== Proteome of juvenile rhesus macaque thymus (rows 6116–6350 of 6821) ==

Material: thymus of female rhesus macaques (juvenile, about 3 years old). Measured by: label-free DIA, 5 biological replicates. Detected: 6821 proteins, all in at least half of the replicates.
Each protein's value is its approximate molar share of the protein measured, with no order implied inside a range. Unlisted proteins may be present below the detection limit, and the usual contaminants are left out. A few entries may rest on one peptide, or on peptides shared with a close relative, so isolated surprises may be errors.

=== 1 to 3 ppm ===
gene or accession	name
A0A0H4LVG9	Immunglobulin light chain variable region
A0A1D5Q1Y2	
A0A1D5Q360	
A0A1D5Q558	
A0A1D5Q7T8	
A0A1D5Q8S1	
A0A1D5Q8Z9	
A0A1D5QIU7	
A0A1D5QJ98	
A0A1D5QKS0	
A0A1D5QKV1	
A0A1D5QMS5	
A0A1D5QMS6	
A0A1D5QNV5	
A0A1D5QR81	
A0A1D5QRF2	
A0A1D5QRL7	
A0A1D5QUX9	
A0A1D5QV99	
A0A1D5QVP9	
A0A1D5R074	
A0A1D5R1V4	
A0A1D5R3Z0	
A0A1D5R721	
A0A1D5R788	
A0A1D5R7X1	
A0A1D5RDN6	
A0A1D5RF13	
A0A1D5RFZ4	
A0A1D5RJS8	
A0A1D5RK09	
A0A1D5RKR8	
A0A1D5RKV8	
A0A1D5RL41	
A0A1Z2TI03	Immunglobulin light chain variable region
A1BG	Alpha-1-B glycoprotein
ACBD5	Acyl-CoA-binding domain-containing protein 5
AFAP1L2	Actin filament-associated protein 1-like 2
AFG1L	AFG1-like ATPase
AGO3	Protein argonaute-3
AGR2	Anterior gradient 2, protein disulphide isomerase family member
AKAP10	A-kinase anchor protein 10, mitochondrial
ANAPC10	Anaphase-promoting complex subunit 10
AP5Z1	Adaptor related protein complex 5 subunit zeta 1
APBB1	Amyloid beta protein binding family B member 1
APOM	Apolipoprotein M
ARHGAP35	Rho GTPase-activating protein 35
ARIH2	RBR-type E3 ubiquitin transferase
ARNT	Aryl hydrocarbon receptor nuclear translocator
ASB3	Ankyrin repeat and SOCS box containing 3
ATP4A	Sodium/potassium-transporting ATPase subunit alpha
ATP8A1	Phospholipid-transporting ATPase
BCAS3	BCAS3 microtubule associated cell migration factor
BNIP2	BCL2 interacting protein 2
C1H1orf198	Chromosome 1 C1orf198 homolog
C2CD2L	C2 domain-containing protein 2-like
C7H14orf39	Chromosome 7 C14orf39 homolog
C8B	Complement component C8 beta chain
CASC3	Protein CASC3
CD5L	CD5 molecule like
CD69	CD69 molecule
CDK19	cyclin-dependent kinase
CHAF1A	Chromatin assembly factor 1 subunit A
CHD6	Chromodomain helicase DNA binding protein 6
CYB5R4	Cytochrome b5 reductase 4
DCP1B	5'-(N(7)-methylguanosine 5'-triphospho)-[mRNA] hydrolase
DDX28	ATP-dependent RNA helicase
DEAF1	Deformed epidermal autoregulatory factor 1 homolog
DLGAP5	DLG associated protein 5
DNAJB6	DnaJ heat shock protein family (Hsp40) member B6
DNLZ	DNL-type zinc finger
ECM1	Extracellular matrix protein 1
EGK_00528	C2H2-type domain-containing protein
EGK_01038	CTLH domain-containing protein
EGK_01635	MOSC domain-containing protein
EGK_02205	MRG-binding protein
EGK_06428	Protein SPT2 homolog
EGK_06490	Lymphatic vessel endothelial hyaluronic acid receptor 1
EGK_08250	Folliculin
EGK_08298	Protein NATD1
EGK_09052	Cytosolic endo-beta-N-acetylglucosaminidase
EGK_09586	Laminin subunit alpha-3
EGK_10584	Small ribosomal subunit protein uS12m
EGK_12985	L-fucose kinase
EGK_13290	Interferon alpha/beta receptor 1
EGK_13441	E3 ubiquitin-protein ligase RNF216
EGK_13498	Cytochrome P450 3A
EGK_13748	Large ribosomal subunit protein bL32m
EGK_14184	Zinc finger CCCH-type antiviral protein 1
EGK_14780	WD repeat-containing protein 46
EGK_15144	Small integral membrane protein 8
EGK_15285	Protein LTV1 homolog
EGK_15544	Transcriptional adapter
EGK_16756	3'-5' RNA helicase YTHDC2
EGK_19037	RPE-spondin
EMB	Embigin
EMSY	BRCA2-interacting transcriptional repressor EMSY
ERG28	Ergosterol biosynthesis 28 homolog
EXT2	1-aminocyclopropane-1-carboxylate synthase-like protein 1
F6Q8F4	
F6QBA8	
F6TQK0	
F6UDN0	
F6V0N6	
F6XBW2	
F7AGN0	
F7ALL1	
F7BLV9	
F7BUP3	
F7C956	
F7CSD2	
F7CWR5	
F7F3H5	
F7FB62	
F7GVL9	
F7GZB2	
F7HDI8	
F7HM20	
FAIM	Fas apoptotic inhibitory molecule 1
FBXW11	F-box and WD repeat domain containing 11
FGF2	Fibroblast growth factor
FMO3	Flavin-containing monooxygenase
FRYL	FRY like transcription coactivator
GAN	Gigaxonin
GDPGP1	GDP-D-glucose phosphorylase 1
GNL3L	Guanine nucleotide-binding protein-like 3-like protein
H9ZDE3	
HECA	Hdc homolog, cell cycle regulator
HPDL	4-hydroxyphenylpyruvate dioxygenase
HPS5	Hermansky-Pudlak syndrome 5 protein homolog
HPS6	Hermansky-Pudlak syndrome 6 protein homolog
HSD17B14	L-fucose dehydrogenase
HUS1	Checkpoint protein
INO80C	INO80 complex subunit C
IRS1	Insulin receptor substrate 1
KCTD1	BTB domain-containing protein
KCTD18	Potassium channel tetramerization domain containing 18
KDM1B	[histone-H3]-N(6),N(6)-dimethyl-L-lysine(4) FAD-dependent demethylase
KIAA0930	KIAA0930
LANCL3	LanC-like protein 3
LARP4	La ribonucleoprotein 4
LIMK2	E3 ubiquitin-protein ligase RNF
LOC100428939	Myosin-7
LRSAM1	E3 ubiquitin-protein ligase LRSAM1
LTBP1	Latent transforming growth factor beta binding protein 1
LYSMD1	LysM and putative peptidoglycan-binding domain-containing protein 1
MAF1	Repressor of RNA polymerase III transcription MAF1
MAN1A1	alpha-1,2-Mannosidase
MAP3K2	mitogen-activated protein kinase kinase kinase
MAPK13	Mitogen-activated protein kinase 13
MATN2	Matrilin-2
MED11	Mediator of RNA polymerase II transcription subunit 11
MED22	Mediator of RNA polymerase II transcription subunit 22
MED7	Mediator of RNA polymerase II transcription subunit 7
MEF2C	Myocyte enhancer factor 2C
MMRN2	Multimerin-2
MNAT1	CDK-activating kinase assembly factor MAT1
MON1B	Vacuolar fusion protein MON1 homolog
MORF4L2	Mortality factor 4-like protein 2
MOSPD2	Motile sperm domain-containing protein 2
MRPS21	28S ribosomal protein S21, mitochondrial
MTMR9	Myotubularin-related protein 9
ND4	NADH-ubiquinone oxidoreductase chain 4
NDOR1	NADPH-dependent diflavin oxidoreductase 1
NECTIN2	Nectin cell adhesion molecule 2
NEDD4	E3 ubiquitin-protein ligase
NOL3	Nucleolar protein 3
NOTCH1	Neurogenic locus notch homolog protein 1
NPHP1	Nephrocystin-1
NUDT12	NAD-capped RNA hydrolase NUDT12
NUFIP2	Nuclear FMR1 interacting protein 2
NUP42	Nucleoporin NUP42
P2RX7	P2X purinoceptor
PACSIN3	Protein kinase C and casein kinase substrate in neurons 3
PAFAH2	Platelet-activating factor acetylhydrolase
PDK4	Protein-serine/threonine kinase
PHKB	Phosphorylase b kinase regulatory subunit
PIKFYVE	1-phosphatidylinositol 3-phosphate 5-kinase
PIP5K1C	Phosphatidylinositol-4-phosphate 5-kinase type 1 gamma
PJA2	RING-type E3 ubiquitin transferase
PLD2	Phospholipase
PMS2	Mismatch repair endonuclease PMS2
POLR3A	DNA-directed RNA polymerase subunit
POLRMT	DNA-directed RNA polymerase
PPIP5K2	Inositol hexakisphosphate and diphosphoinositol-pentakisphosphate kinase
PPP4R3B	Protein phosphatase 4 regulatory subunit 3B
PPT2	Lysosomal thioesterase PPT2
PROSER1	Proline and serine rich 1
PRR12	Proline rich 12
PTPN12	Tyrosine-protein phosphatase non-receptor type 12
RBM19	RNA binding motif protein 19
RELCH	RAB11-binding protein RELCH
RGN	Regucalcin
RHAG	Ammonium transporter Rh type A
RNF149	E3 ubiquitin-protein ligase RNF149
SEMA4B	Semaphorin-4B
SGCE	Epsilon-sarcoglycan
SIRT6	NAD-dependent protein deacylase sirtuin-6
SKAP2	Src kinase-associated phosphoprotein 2
SLC2A3	Solute carrier family 2, facilitated glucose transporter member 3
SLC30A9	Proton-coupled zinc antiporter SLC30A9, mitochondrial
SLC43A1	Solute carrier family 43 member 1
SLC9A9	Sodium/hydrogen exchanger
SMARCAD1	SWI/SNF-related matrix-associated actin-dependent regulator of chromatin subfamily A containing DEAD/H box 1
SMYD4	Protein-lysine N-methyltransferase SMYD4
STK3	Serine/threonine-protein kinase 3
STX11	Syntaxin-11
STX18	Syntaxin-18
STXBP5	Syntaxin-binding protein 5
SUSD2	Sushi domain containing 2
TAF5L	TAF5-like RNA polymerase II p300/CBP-associated factor-associated factor 65 kDa subunit 5L
TGS1	Trimethylguanosine synthase
TIMELESS	Timeless circadian regulator
TMBIM6	Bax inhibitor 1
TMTC3	Protein O-mannosyl-transferase TMTC3
TNFAIP8L3	TNF alpha induced protein 8 like 3
TOP3B	DNA topoisomerase
TRAPPC2	Trafficking protein particle complex subunit 2
TRIM27	Zinc finger protein RFP
TRIM32	E3 ubiquitin-protein ligase TRIM32
TRIM41	E3 ubiquitin-protein ligase TRIM41
TRMU	Mitochondrial tRNA-specific 2-thiouridylase 1
TSC1	TSC complex subunit 1
TSC2	Tuberin
UBAC2	Ubiquitin-associated domain-containing protein 2
UBE2T	Ubiquitin-conjugating enzyme E2 T
UFSP2	Ufm1-specific protease 2
ULK3	Serine/threonine-protein kinase ULK3
WLS	Wnt ligand secretion mediator
ZCCHC3	Zinc finger CCHC-type containing 3
ZDHHC4	Palmitoyltransferase
ZFP3	ZFP3 zinc finger protein
ZFP36L2	mRNA decay activator protein ZFP36
ZNF280D	Zinc finger protein 280D
ZNF346	Zinc finger protein 346